# tRNA 4-demethylwyosine synthase (AdoMet-dependent) (LDBPK_050750) in Leishmania donovani [E9B8G5]

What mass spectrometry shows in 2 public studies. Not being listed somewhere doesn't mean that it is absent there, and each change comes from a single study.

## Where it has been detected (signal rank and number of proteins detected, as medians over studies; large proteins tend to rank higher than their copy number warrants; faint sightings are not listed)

cultured cells; no. 1800 of 5800 (2 studies, 1200 to 2400)

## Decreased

Leishmania donovani ornithine decarboxylase deletion (del-odc) promastigotes | 24 h putrescine starvation vs putrescine-supplemented 0 h | 1.4x (n=3)
Leishmania donovani ornithine decarboxylase deletion (del-odc) promastigotes | 48 h putrescine starvation vs putrescine-supplemented 0 h | 1.6x (n=3)